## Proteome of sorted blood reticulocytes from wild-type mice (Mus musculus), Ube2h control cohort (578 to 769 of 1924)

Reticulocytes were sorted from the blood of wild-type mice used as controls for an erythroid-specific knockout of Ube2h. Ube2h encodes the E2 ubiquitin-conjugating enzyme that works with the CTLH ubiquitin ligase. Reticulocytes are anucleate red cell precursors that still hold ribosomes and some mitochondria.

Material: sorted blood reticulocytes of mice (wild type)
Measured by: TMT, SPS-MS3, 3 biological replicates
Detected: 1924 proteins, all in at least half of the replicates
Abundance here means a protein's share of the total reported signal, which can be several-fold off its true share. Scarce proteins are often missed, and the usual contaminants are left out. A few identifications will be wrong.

Gene	Protein id	Description	Abundance (%)
Zzef1	A0A140LJ04	Zinc finger ZZ-type and EF-hand domain-containing protein 1	0.044
Cdc42	P60766	Cell division control protein 42 homolog	0.044
Gsr	P47791	Glutathione reductase, mitochondrial	0.044
Cap1	P40124	Adenylyl cyclase-associated protein 1	0.044
Rab1b	A0A494B945	Ras-related protein Rab-1B	0.044
Rab3il1	D3YZ86	Guanine nucleotide exchange factor for Rab-3A	0.044
Cyb5a	P56395	Cytochrome b5	0.044
Hprt1	P00493	Hypoxanthine-guanine phosphoribosyltransferase	0.043
Pgp	Q8CHP8	Glycerol-3-phosphate phosphatase	0.043
Herc1	E9PZP8	HECT and RLD domain-containing E3 ubiquitin protein ligase family member 1	0.043
Kpna4	A0A0B4J1E7	Importin subunit alpha-3	0.043
Kpna1	Q60960	Importin subunit alpha-5	0.043
Stard10	E9PVP0	START domain-containing protein 10	0.043
Oas3	Q8VI93	2'-5'-oligoadenylate synthase 3	0.043
Gstm5	P48774	Glutathione S-transferase Mu 5	0.042
Rock2	A0A1Y7VMN0	Rho-associated protein kinase 2	0.042
Tra2b	P62996	Transformer-2 protein homolog beta	0.042
Vps26b	Q8C0E2	Vacuolar protein sorting-associated protein 26B	0.042
Nampt	Q99KQ4	Nicotinamide phosphoribosyltransferase	0.042
Capzb	A2AMW0	F-actin-capping protein subunit beta	0.042
Ppox	P51175	Protoporphyrinogen oxidase	0.042
Pdlim1	O70400	PDZ and LIM domain protein 1	0.042
Casp3	P70677	Caspase-3	0.042
Pfas	Q5SUR0	Phosphoribosylformylglycinamidine synthase	0.042
Mtco2	P00405	Cytochrome c oxidase subunit 2	0.042
Atp2b4	Q6Q477	Plasma membrane calcium-transporting ATPase 4	0.042
Memo1	Q91VH6	Protein MEMO1	0.042
Rnf114	Q9ET26	E3 ubiquitin-protein ligase RNF114	0.042
Snd1	Q78PY7	Staphylococcal nuclease domain-containing protein 1	0.041
Dnaja2	Q9QYJ0	DnaJ homolog subfamily A member 2	0.041
Pebp1	P70296	Phosphatidylethanolamine-binding protein 1	0.041
Uchl3	Q9JKB1	Ubiquitin carboxyl-terminal hydrolase isozyme L3	0.041
Eif1a	A0A494BB95	Eukaryotic translation initiation factor 4C	0.041
Vapa	Q9WV55	Vesicle-associated membrane protein-associated protein A	0.041
Tardbp	Q921F2	TAR DNA-binding protein 43	0.041
Anp32a	O35381	Acidic leucine-rich nuclear phosphoprotein 32 family member A	0.041
Acat2	Q8CAY6	Acetyl-CoA acetyltransferase, cytosolic	0.041
Lamp2	P17047	Lysosome-associated membrane glycoprotein 2	0.041
Gmfb	Q9CQI3	Glia maturation factor beta	0.041
Atl3	Q91YH5	Atlastin-3	0.04
Ap2a2	P17427	AP-2 complex subunit alpha-2	0.04
Eif2a	Q8BJW6	Eukaryotic translation initiation factor 2A	0.04
Ube2m	P61082	NEDD8-conjugating enzyme Ubc12	0.04
Tufm	Q8BFR5	Elongation factor Tu, mitochondrial	0.039
Ctse	P70269	Cathepsin E	0.039
Psmb6	Q60692	Proteasome subunit beta type-6	0.039
Psma5	Q9Z2U1	Proteasome subunit alpha type-5	0.039
Elavl1	P70372	ELAV-like protein 1	0.039
Fcho2	Q3UQN2	F-BAR domain only protein 2	0.039
Rtcb	Q99LF4	RNA-splicing ligase RtcB homolog	0.039
Napb	P28663	Beta-soluble NSF attachment protein	0.039
Gdi1	P50396	Rab GDP dissociation inhibitor alpha	0.039
Atp5pf	P97450	ATP synthase peripheral stalk subunit F6, mitochondrial	0.039
Akr1b1	P45376	Aldo-keto reductase family 1 member B1	0.039
Comt	O88587	Catechol O-methyltransferase	0.039
Nat2	P50295	Arylamine N-acetyltransferase 2	0.039
Eif2s3x	Q9Z0N1	Eukaryotic translation initiation factor 2 subunit 3, X-linked	0.039
Atp1a1	Q8VDN2	Sodium/potassium-transporting ATPase subunit alpha-1	0.039
Bsdc1	Q80Y55	BSD domain-containing protein 1	0.038
Snx12	Q3V2H3	Sorting nexin-12	0.038
Eftud2	A2AH85	116 kDa U5 small nuclear ribonucleoprotein component	0.038
Cct6b	Q61390	T-complex protein 1 subunit zeta-2	0.038
Rab10	P61027	Ras-related protein Rab-10	0.038
Pdhb	Q9D051	Pyruvate dehydrogenase E1 component subunit beta, mitochondrial	0.038
Map2k2	Q63932	Dual specificity mitogen-activated protein kinase kinase 2	0.038
Stam	P70297	Signal transducing adapter molecule 1	0.038
Fis1	Q9CQ92	Mitochondrial fission 1 protein	0.038
Psmb2	Q9R1P3	Proteasome subunit beta type-2	0.038
Srm	Q64674	Spermidine synthase	0.038
Tuba1b	P05213	Tubulin alpha-1B chain	0.038
Napa	Q9DB05	Alpha-soluble NSF attachment protein	0.037
Septin8	B1AQZ0	Septin-8	0.037
Cmpk2	Q3U5Q7	UMP-CMP kinase 2, mitochondrial	0.037
Ubxn1	Q922Y1	UBX domain-containing protein 1	0.037
Prnp	P04925	Major prion protein	0.037
Acyp1	E9QJT5	Acylphosphatase	0.037
Cops2	P61202	COP9 signalosome complex subunit 2	0.037
Chmp4b	Q9D8B3	Charged multivesicular body protein 4b	0.037
Phpt1	Q9DAK9	14 kDa phosphohistidine phosphatase	0.037
Fkbp15	Q6P9Q6	FK506-binding protein 15	0.037
Fh	P97807	Fumarate hydratase, mitochondrial	0.037
Ddx1	Q91VR5	ATP-dependent RNA helicase DDX1	0.037
Ermap	A2A7P7	Erythroid membrane-associated protein	0.037
Ube2k	P61087	Ubiquitin-conjugating enzyme E2 K	0.037
Tspan8	Q8R3G9	Tetraspanin-8	0.037
Cyrib	Q921M7	CYFIP-related Rac1 interactor B	0.036
Prkar2b	P31324	cAMP-dependent protein kinase type II-beta regulatory subunit	0.036
Tsn	Q62348	Translin	0.036
Ube2n	P61089	Ubiquitin-conjugating enzyme E2 N	0.036
Copb1	Q9JIF7	Coatomer subunit beta	0.036
Esd	H3BKH6	S-formylglutathione hydrolase	0.036
Jpt2	Q6PGH2	Jupiter microtubule associated homolog 2	0.036
Eif2b3	B1AUN2	Eukaryotic translation initiation factor 2B, subunit 3	0.036
Ehd3	Q9QXY6	EH domain-containing protein 3	0.035
Got1	P05201	Aspartate aminotransferase, cytoplasmic	0.035
Lactb2	Q99KR3	Endoribonuclease LACTB2	0.035
Pfdn2	O70591	Prefoldin subunit 2	0.035
Eno2	P17183	Gamma-enolase	0.035
Armt1	A6H630	Damage-control phosphatase ARMT1	0.035
Srp68	Q8BMA6	Signal recognition particle subunit SRP68	0.035
Ube2d3	A0A0G2JGL0	Ubiquitin-conjugating enzyme E2 D3	0.035
Copb2	O55029	Coatomer subunit beta'	0.035
Rock1	P70335	Rho-associated protein kinase 1	0.035
Sumo2	P61957	Small ubiquitin-related modifier 2	0.035
Ndufv2	Q9D6J6	NADH dehydrogenase [ubiquinone] flavoprotein 2, mitochondrial	0.035
Hnrnph1	Q8C2Q7	Heterogeneous nuclear ribonucleoprotein H	0.035
Atp5mg	Q9CPQ8	ATP synthase F(0) complex subunit g, mitochondrial	0.035
Ap3d1	O54774	AP-3 complex subunit delta-1	0.035
Agfg1	A0A087WR52	Arf-GAP domain and FG repeat-containing protein 1	0.034
Mapk9	Q9WTU6	Mitogen-activated protein kinase 9	0.034
Arpc4	P59999	Actin-related protein 2/3 complex subunit 4	0.034
Csnk2a1	Q60737	Casein kinase II subunit alpha	0.034
Celf2	Q9Z0H4	CUGBP Elav-like family member 2	0.034
Cacybp	Q9CXW3	Calcyclin-binding protein	0.034
Ppat	Q8CIH9	Amidophosphoribosyltransferase	0.034
Cox5b-ps	Q9D881	Cytochrome c oxidase polypeptide Vb	0.034
Prkar1a	Q9DBC7	cAMP-dependent protein kinase type I-alpha regulatory subunit	0.034
Ciapin1	Q8WTY4	Anamorsin	0.033
Tfg	Q9Z1A1	TFG protein	0.033
Tcea1	P10711	Transcription elongation factor A protein 1	0.033
Flnc	Q8VHX6	Filamin-C	0.033
Rnh1	A0A1B0GSG5	Ribonuclease inhibitor	0.033
Atox1	O08997	Copper transport protein ATOX1	0.033
Hectd1	F8WIE5	HECT-type E3 ubiquitin transferase	0.033
Isg20	Q9JL16	Interferon-stimulated gene 20 kDa protein	0.033
Naprt	Q8CC86	Nicotinate phosphoribosyltransferase	0.032
Sdhb	Q9CQA3	Succinate dehydrogenase [ubiquinone] iron-sulfur subunit, mitochondrial	0.032
Hnrnpa2b1	O88569	Heterogeneous nuclear ribonucleoproteins A2/B1	0.032
Trap1	Q9CQN1	Heat shock protein 75 kDa, mitochondrial	0.032
Apbb1ip	Q8R5A3	Amyloid beta A4 precursor protein-binding family B member 1-interacting protein	0.032
Glod4	Q9CPV4	Glyoxalase domain-containing protein 4	0.032
Armc6	Q8BNU0	Armadillo repeat-containing protein 6	0.032
Rpl18a	P62717	Large ribosomal subunit protein eL20	0.031
Glrx3	Q9CQM9	Glutaredoxin-3	0.031
Acaca	Q5SWU9	Acetyl-CoA carboxylase 1	0.031
Btf3l4	Q9CQH7	Transcription factor BTF3 homolog 4	0.031
Arih1	Q9Z1K5	E3 ubiquitin-protein ligase ARIH1	0.031
Ighg2c	F6TQW2	Immunoglobulin heavy constant gamma 2C	0.031
Cdkn1b	P46414	Cyclin-dependent kinase inhibitor 1B	0.031
Ifi47	Q61635	GTP-binding protein	0.031
Ndufs3	Q9DCT2	NADH dehydrogenase [ubiquinone] iron-sulfur protein 3, mitochondrial	0.031
Crlf3	Q9Z2L7	Cytokine receptor-like factor 3	0.031
Cttn	Q60598	Src substrate cortactin	0.031
Atp6v0d1	P51863	V-type proton ATPase subunit d 1	0.031
Cd36	Q08857	Platelet glycoprotein 4	0.031
Sptbn1	Q62261	Spectrin beta chain, non-erythrocytic 1	0.031
H1-2	P15864	Histone H1.2	0.031
Rplp1	P47955	Large ribosomal subunit protein P1	0.031
Ahcyl2	Q68FL4	Putative adenosylhomocysteinase 3	0.031
Rpl38	Q9JJI8	Large ribosomal subunit protein eL38	0.031
Ctsd	P18242	Cathepsin D	0.03
Tiprl	Q8BH58	TIP41-like protein	0.03
Coro1c	Q9WUM4	Coronin-1C	0.03
Pcmt1	E0CYV0	Protein-L-isoaspartate O-methyltransferase	0.03
Stk24	Q99KH8	Serine/threonine-protein kinase 24	0.03
Psme2	P97372	Proteasome activator complex subunit 2	0.03
Hbs1l	Q69ZS7	HBS1-like protein	0.03
Ftl1	Q9CPX4	Ferritin	0.03
Hnrnpf	Q9Z2X1	Heterogeneous nuclear ribonucleoprotein F	0.03
Pip4k2a	O70172	Phosphatidylinositol 5-phosphate 4-kinase type-2 alpha	0.03
St13	Q99L47	Hsc70-interacting protein	0.03
Marchf3	F8WJC4	E3 ubiquitin-protein ligase MARCHF3	0.03
Otub1	Q7TQI3	Ubiquitin thioesterase OTUB1	0.03
Gyg	K3W4S6	Glycogenin	0.03
Fbxo7	Q3U7U3	F-box only protein 7	0.03
Pdcd5	P56812	Programmed cell death protein 5	0.03
Lcmt1	A2RTH5	Leucine carboxyl methyltransferase 1	0.03
Caprin1	Q60865	Caprin-1	0.03
Capza1	Q5RKN9	F-actin-capping protein subunit alpha	0.03
Prpsap1	B1AT82	Phosphoribosyl pyrophosphate synthase-associated protein 1	0.029
Prrc2c	Q3TLH4	Protein PRRC2C	0.029
Tnpo1	Q8BFY9	Transportin-1	0.029
Kif2a	E0CZ72	Kinesin-like protein	0.029
Epn1	Q80VP1	Epsin-1	0.029
Ago1	A0A6I8MX18	Protein argonaute-1	0.029
Ercc6l	Q8BHK9	DNA excision repair protein ERCC-6-like	0.029
Ces2g	E9PV38	Carboxylic ester hydrolase	0.029
H2ax	P27661	Histone H2AX	0.029
Psmb3	Q9R1P1	Proteasome subunit beta type-3	0.029
Spr	Q91XH5	Sepiapterin reductase	0.029
Ppp6r3	G5E8R4	Serine/threonine-protein phosphatase 6 regulatory subunit 3	0.029
Ppp5c	Q60676	Serine/threonine-protein phosphatase 5	0.029
Tab1	Q8CF89	TGF-beta-activated kinase 1 and MAP3K7-binding protein 1	0.029
Psma4	Q9R1P0	Proteasome subunit alpha type-4	0.029
Ndufs6	P52503	NADH dehydrogenase [ubiquinone] iron-sulfur protein 6, mitochondrial	0.029
Rab14	Q91V41	Ras-related protein Rab-14	0.029
Brox	Q8K2Q7	BRO1 domain-containing protein BROX	0.028
Idi1	G3XA48	Isopentenyl-diphosphate Delta-isomerase	0.028
Ywhab	Q9CQV8	14-3-3 protein beta/alpha	0.028
Ptges3	Q9R0Q7	Prostaglandin E synthase 3	0.028
Myh10	Q3UH59	Myosin-10	0.028
Inpp5b	Q8K337	Type II inositol 1,4,5-trisphosphate 5-phosphatase	0.028